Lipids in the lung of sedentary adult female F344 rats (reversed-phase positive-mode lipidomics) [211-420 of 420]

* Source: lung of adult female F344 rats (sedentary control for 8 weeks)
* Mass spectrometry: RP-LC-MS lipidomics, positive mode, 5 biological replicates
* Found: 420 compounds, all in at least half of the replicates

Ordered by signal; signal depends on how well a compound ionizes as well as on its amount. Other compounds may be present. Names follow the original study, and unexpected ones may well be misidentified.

PE O-18:2_18:1; Cer 18:0;O2/24:0; Cer 42:3;O2; PC 42:4; PC 37:2; PC 37:3; TG 4:0_16:0_18:1; DG 16:0_16:0; TG 58:10; PC 37:6; TG 55:5; HexCer 18:1;O2/24:0; PS 38:3; PE O-18:2/22:5; TG 56:1; PC O-36:1; TG 18:0_20:4_22:6; PC 36:6; SM 33:1;O2; PC 42:2; NAE 17:0.
TG 58:2; TG 50:5; SM 44:2;O2; TG 60:4; SM 44:3;O2; CAR 5:0; Coenzyme Q9; TG 4:0_18:1_18:1; TG 17:1_18:2_18:2; PC 42:6; PC 39:5; PE O-38:5; PG 38:5; TG 4:0_18:1_18:2; TG 60:3; PC 42:8; Cer 18:1;O2/18:0; TG 52:6; TG 49:3; PG 30:0; PC 35:0.
Cer 18:2;O2/22:0; PC O-36:2; PC 33:3; TG 12:0_18:2_18:2; PC 42:3; LPC 24:0; PG 16:0_22:6; LPE 18:0; TG 10:0_16:0_18:1; CAR 4:0;OH; PC 42:9; Cer 18:1;O2/23:0; LPC 17:0; CAR 20:4; PE O-40:4; PC 42:7; PC 35:3; DG 18:0_18:1; TG 51:0; TG 54:8; PC 38:0.
CE 22:6; CAR 14:0; PC 37:1; PC O-31:0; SM 43:2;O2; PI 18:1_20:4; PA 34:1; CAR 12:0; SM 43:1;O2; PC O-36:0; TG 54:6; PC 39:6; HexCer 18:1;O2/22:0; DG 18:2_18:2; PC 44:4; TG 16:0_16:0_17:0 or TG 15:0_16:0_18:0 or TG 14:0_16:0_19:0; PC O-33:0; TG 36:1; PC 42:1; LPC 19:0; PE O-18:1/24:5.
TG 10:0_16:1_18:1; PC 44:5; PE O-18:1/20:1; CAR 18:2; TG 10:0_18:1_18:2 or TG 12:0_16:1_18:2; SM 44:1;O2; PE O-18:2/20:1; TG 55:6; HexCer 38:1;O2; TG 18:1_18:1_18:1; DG 16:0_22:4; PC 44:8; CAR 14:1; CAR 6:0; PC O-37:5; DG 16:0_16:1; PE 36:4; CAR 16:1; PE O-16:1/16:0; TG 56:9; LPC 15:0.
Cer 18:0;O2/24:1; TG 2:0_16:0_18:2; HexCer 34:1;O2; SM 39:2;O2; LPC 16:1; Cer 18:0;O2/16:0; TG 40:1; CE 18:2; TG 55:1; SM 32:1;O2; TG 4:0_16:0_16:0; PG 18:0_20:4; LPC 20:0; PE 40:8; TG 4:0_18:2_18:2; PC O-38:3; LPE 16:0; TG 57:3; LPC 20:1; NAE 15:0; LPC 22:0.
PE O-18:2_22:5; Cer 18:0;O2/22:0; PE O-18:1/16:0; Adenosine; LPC 22:6; CAR 24:0; CAR 20:1; Cer 18:1;O2/25:0; TG 53:6; TG 2:0_18:1_18:2; PC 40:0; NAE 22:0; SM 40:0;O3; PS 38:5; SM 34:0;O3; CE 20:5; DG 18:2_20:4; PC 44:12; PE O-34:1; SM 43:3;O2; Cer 18:0;O3/24:1.
PI 34:2; CAR 18:0;O; DG 18:0_22:6; CAR 14:2; HexCer 18:1;O2/24:0;O; TG 55:7; PG 40:7; CAR 24:1; TG 51:5; LPC 24:1; CAR 21:2; TG 42:0; TG 52:7; TG 42:1; CAR 16:3; CAR 10:1; CAR 8:0; TG 58:11; PI 18:0_22:5; TG 57:2; CAR 10:0.
PI 36:3; CAR 14:1;O; PS 40:8; CAR 16:0;OH; PC O-42:6; SM 38:0;O3; PC 44:10; PC O-38:2; CAR 18:1;O; HexCer 36:1;O2; Cer 18:2;O2/23:0; TG 4:0_14:0_16:0; TG 42:3; Phenylalanine; CE 18:1; LPC 26:0; PC O-32:2; CoQ10H2; CAR 20:2; CAR 17:0; TG 38:0.
TG 16:0_18:1_18:1; PC 46:5; TG 49:4; TG 57:1; PC 41:1; PC 41:6; PC 37:0; PC 41:2; SM 40:1;O3; TG 10:0_18:2_18:2; PE O-35:3; LPC 22:1; TG 42:5; LPE O-18:2; CE 20:2; TG 46:1; CAR 22:4; PS 40:7; TG 2:0_18:2_18:2; CAR 19:0; SM 38:4;O2.